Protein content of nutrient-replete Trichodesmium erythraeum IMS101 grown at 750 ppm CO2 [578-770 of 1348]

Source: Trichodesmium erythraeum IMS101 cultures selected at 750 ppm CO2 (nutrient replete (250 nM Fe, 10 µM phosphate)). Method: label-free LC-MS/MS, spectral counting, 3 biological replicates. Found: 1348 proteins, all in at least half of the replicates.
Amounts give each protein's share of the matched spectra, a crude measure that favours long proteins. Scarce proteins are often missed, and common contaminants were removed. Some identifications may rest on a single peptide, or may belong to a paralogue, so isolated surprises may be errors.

• gi|113476767 phycobilisome protein — 0.047%
• gi|113476330 PfkB protein — 0.046%
• gi|113477198 exoribonuclease II — 0.046%
• gi|113476668 hypothetical protein — 0.046%
• gi|113475223 light-independent protochlorophyllide reductase subunit N — 0.046%
• gi|113475051 biotin carboxyl carrier protein — 0.046%
• gi|113474420 glmU gene product — 0.046%
• gi|113474765 phosphoglucomutase — 0.046%
• gi|113475731 mtnA gene product — 0.046%
• gi|113474297 hypothetical protein — 0.046%
• gi|113474837 hypothetical protein — 0.046%
• gi|113476565 50S ribosomal protein L6 — 0.046%
• gi|113477903 outer membrane efflux protein — 0.046%
• gi|113475830 hypothetical protein — 0.046%
• gi|113477720 hemH gene product — 0.045%
• gi|113474881 hypothetical protein — 0.045%
• gi|113474920 hypothetical protein — 0.045%
• gi|113474161 nusG gene product — 0.045%
• gi|113475056 ornithine carbamoyltransferase — 0.045%
• gi|113477236 geranylgeranyl reductase — 0.045%
• gi|113475084 group 1 glycosyl transferase — 0.045%
• gi|113476132 NAD-dependent epimerase/dehydratase — 0.045%
• gi|113475944 trpD gene product — 0.045%
• gi|113477581 hypothetical protein — 0.045%
• gi|113477271 hypothetical protein — 0.045%
• gi|113476113 signal peptide peptidase SppA — 0.044%
• gi|113477630 ddl gene product — 0.044%
• gi|113476025 hypothetical protein — 0.044%
• gi|113474718 guaA gene product — 0.044%
• gi|113474699 spermidine synthase — 0.044%
• gi|113475071 dTDP-4-dehydrorhamnose reductase — 0.044%
• gi|113477376 hypothetical protein — 0.044%
• gi|113475143 ribH gene product — 0.044%
• gi|113476105 photosystem antenna protein-like protein — 0.044%
• gi|113475837 peptidase S8/S53 subtilisin kexin sedolisin — 0.044%
• gi|113476369 peptidase M16-like — 0.044%
• gi|113476702 NmrA-like protein — 0.044%
• gi|113476095 sdhA gene product — 0.043%
• gi|113475813 group 1 glycosyl transferase — 0.043%
• gi|113476341 hypothetical protein — 0.043%
• gi|113476192 thiamine-phosphate pyrophosphorylase — 0.043%
• gi|113474898 NUDIX hydrolase — 0.042%
• gi|113475802 type 12 methyltransferase — 0.042%
• gi|113477217 type 11 methyltransferase — 0.042%
• gi|113476198 glycogen debranching protein — 0.042%
• gi|113475477 hypothetical protein — 0.042%
• gi|113476779 FtsH peptidase — 0.042%
• gi|113476673 hypothetical protein — 0.042%
• gi|113477301 hexapaptide repeat-containing transferase — 0.042%
• gi|113477598 hypothetical protein — 0.042%
• gi|113474378 cyclophilin type peptidyl-prolyl cis-trans isomerase — 0.041%
• gi|113476886 beta-Ig-H3/fasciclin — 0.041%
• gi|113475741 rph gene product — 0.041%
• gi|113476694 hypothetical protein — 0.041%
• gi|113477159 5'-methylthioadenosine phosphorylase — 0.041%
• gi|113474008 hypothetical protein — 0.041%
• gi|113477825 N-acetyltransferase GCN5 — 0.041%
• gi|113476467 NADH dehydrogenase I subunit M — 0.041%
• gi|113478391 secF gene product — 0.041%
• gi|113475081 group 1 glycosyl transferase — 0.041%
• gi|113475186 hypothetical protein — 0.041%
• gi|113476103 photosystem antenna protein-like protein — 0.041%
• gi|113477723 OpcA protein — 0.041%
• gi|113475300 type II and III secretion system protein — 0.04%
• gi|113474927 acetylglutamate kinase — 0.04%
• gi|113475881 signal transduction protein — 0.04%
• gi|113477595 pyridoxine 5'-phosphate synthase — 0.04%
• gi|113477753 MoaD family protein — 0.04%
• gi|113476231 peptidase C14, caspase catalytic subunit p20 — 0.04%
• gi|113477604 extracellular solute-binding protein — 0.04%
• gi|113474537 2-amino-4-hydroxy-6-hydroxymethyldihydropteridine pyrophosphokinase — 0.04%
• gi|113475946 carbamoyl phosphate synthase small subunit — 0.04%
• gi|113477110 hypothetical protein — 0.039%
• gi|113475995 hypothetical protein — 0.039%
• gi|113478071 glycine cleavage T protein (aminomethyl transferase) — 0.039%
• gi|113474917 nucleotidyl transferase — 0.039%
• gi|113477959 hypothetical protein — 0.039%
• gi|113475469 apocytochrome f — 0.039%
• gi|113477786 hypothetical protein — 0.039%
• gi|113474007 hypothetical protein — 0.039%
• gi|113475437 hypothetical protein — 0.038%
• gi|113475817 type 11 methyltransferase — 0.038%
• gi|113475654 type 11 methyltransferase — 0.038%
• gi|113474924 rod shape-determining protein MreB — 0.038%
• gi|113474630 putative galactoside ABC transporter — 0.038%
• gi|113476499 peptidase M14, carboxypeptidase A — 0.038%
• gi|113474764 GTP cyclohydrolase — 0.038%
• gi|113474453 ribose-phosphate pyrophosphokinase — 0.038%
• gi|113474452 hypothetical protein — 0.038%
• gi|113477230 hypothetical protein — 0.038%
• gi|113476722 single-strand binding protein/primosomal replication protein n — 0.038%
• gi|113477122 DNA mismatch repair protein MutS — 0.038%
• gi|113475380 carbamoyltransferase — 0.037%
• gi|113477562 nifW gene product — 0.037%
• gi|113477068 hypothetical protein — 0.037%
• gi|113477797 heat shock protein DnaJ-like — 0.037%
• gi|113476570 30S ribosomal protein S17 — 0.037%
• gi|113474164 hypothetical protein — 0.037%
• gi|113474306 adenine phosphoribosyltransferase — 0.037%
• gi|113475775 pentapeptide repeat-containing protein — 0.037%
• gi|113475173 phosphoribosylamine--glycine ligase — 0.037%
• gi|113474695 nuclease — 0.037%
• gi|113474135 alkyl hydroperoxide reductase — 0.037%
• gi|113477392 hypothetical protein — 0.037%
• gi|113474938 hypothetical protein — 0.036%
• gi|113476085 pyrE gene product — 0.036%
• gi|113478333 aroB gene product — 0.036%
• gi|113476765 glycosyl transferase family protein — 0.036%
• gi|113474065 hypothetical protein — 0.036%
• gi|113476935 glycogen debranching protein GlgX — 0.036%
• gi|113474725 2Fe-2S ferredoxin — 0.036%
• gi|113476733 hypothetical protein — 0.036%
• gi|113476038 photosystem II reaction center protein Psb28 — 0.036%
• gi|113475220 hypothetical protein — 0.036%
• gi|113476333 hypothetical protein — 0.035%
• gi|113476345 succinyl-CoA synthetase subunit beta — 0.035%
• gi|113477090 cyclic nucleotide-binding protein — 0.035%
• gi|113475558 integrin, beta chain-like — 0.035%
• gi|113478243 pyrroline-5-carboxylate reductase — 0.035%
• gi|113476907 ABC transporter-like protein — 0.035%
• gi|113475862 thiG gene product — 0.034%
• gi|113476932 hypothetical protein — 0.034%
• gi|113477317 glyQ gene product — 0.034%
• gi|113476368 peptidase M16-like protein — 0.034%
• gi|113474724 oxidoreductase-like protein — 0.034%
• gi|113474363 UDP-N-acetylmuramoyl-tripeptide--D-alanyl-D-alanine ligase — 0.034%
• gi|113477891 trpA gene product — 0.034%
• gi|113475551 hypothetical protein — 0.034%
• gi|113474702 branched chain amino acid aminotransferase — 0.034%
• gi|113475542 cell surface protein — 0.034%
• gi|113477619 oxidoreductase-like protein — 0.034%
• gi|113475479 hypothetical protein — 0.034%
• gi|113478085 putative inner membrane protein translocase component YidC — 0.034%
• gi|113474140 glutamate--cysteine ligase — 0.034%
• gi|113476484 prfC gene product — 0.034%
• gi|113474553 stress protein — 0.034%
• gi|113478371 dihydrobiliverdin:ferredoxin oxidoreductase — 0.034%
• gi|113477274 group 1 glycosyl transferase — 0.034%
• gi|113474474 putative protein serine/threonine phosphatase — 0.034%
• gi|113473973 glycoside hydrolase family protein — 0.034%
• gi|113476220 hypothetical protein — 0.034%
• gi|113477792 alpha amylase — 0.033%
• gi|113476267 competence damage-inducible protein A — 0.033%
• gi|113478359 hypothetical protein — 0.033%
• gi|113474162 secE gene product — 0.033%
• gi|113474117 AbrB family transcriptional regulator — 0.033%
• gi|113477791 L-lysine 2,3-aminomutase — 0.033%
• gi|113474798 hypothetical protein — 0.033%
• gi|113475586 flavin reductase-like FMN-binding protein — 0.033%
• gi|113476828 thioredoxin — 0.033%
• gi|113475070 thioesterase — 0.033%
• gi|113474787 phycobilisome protein — 0.033%
• gi|113474758 dTDP-glucose 4,6-dehydratase — 0.033%
• gi|113477041 hypothetical protein — 0.033%
• gi|113474398 FHA domain-containing protein — 0.033%
• gi|113476758 G-D-S-L family lipolytic protein — 0.033%
• gi|113477762 cysteine desulfurase — 0.033%
• gi|113475235 hypothetical protein — 0.033%
• gi|113475280 isopentenyl pyrophosphate isomerase — 0.033%
• gi|113476145 NAD(P)H-quinone oxidoreductase subunit 2 — 0.033%
• gi|113476044 hypothetical protein — 0.032%
• gi|113476185 hypothetical protein — 0.032%
• gi|113476122 carboxymethylenebutenolidase — 0.032%
• gi|113477572 phosphonate ABC transporter periplasmic phosphonate-binding protein — 0.032%
• gi|113476016 surE gene product — 0.032%
• gi|113475157 plasmid stabilization system protein — 0.032%
• gi|113475773 phosphoglycerate mutase — 0.032%
• gi|113473966 hypothetical protein — 0.032%
• gi|113476571 50S ribosomal protein L29 — 0.032%
• gi|113476699 hypothetical protein — 0.032%
• gi|113476914 hypothetical protein — 0.032%
• gi|113477642 methyl-accepting chemotaxis sensory transducer — 0.032%
• gi|113476067 glutathione S-transferase-like protein — 0.032%
• gi|113474606 molybdopterin molybdochelatase — 0.031%
• gi|113474510 NAD(P)H-quinone oxidoreductase subunit 4 — 0.031%
• gi|113477614 RNA-binding protein S4 — 0.031%
• gi|113477591 farnesyl-diphosphate synthase — 0.031%
• gi|113478105 ribonuclease H — 0.031%
• gi|113475466 short-chain dehydrogenase/reductase SDR — 0.031%
• gi|113476698 hypothetical protein — 0.031%
• gi|113476153 heme utilization protein HuvX — 0.031%
• gi|113474219 engA gene product — 0.031%
• gi|113474435 ATP phosphoribosyltransferase regulatory subunit / ATP phosphoribosyltransferase — 0.031%
• gi|113477251 pheophorbide a oxygenase — 0.031%
• gi|113475562 glycogen debranching protein GlgX — 0.031%
• gi|113474118 creatininase — 0.031%
• gi|113477548 protein NifT/FixU — 0.03%
• gi|113474058 hypothetical protein — 0.03%
• gi|113477250 anthranilate synthase, component I — 0.03%
• gi|113474536 dihydroneopterin aldolase — 0.03%
• gi|113474157 50S ribosomal protein L12 — 0.03%
• gi|113477648 hypothetical protein — 0.03%
• gi|113473954 Rho termination factor-like protein — 0.03%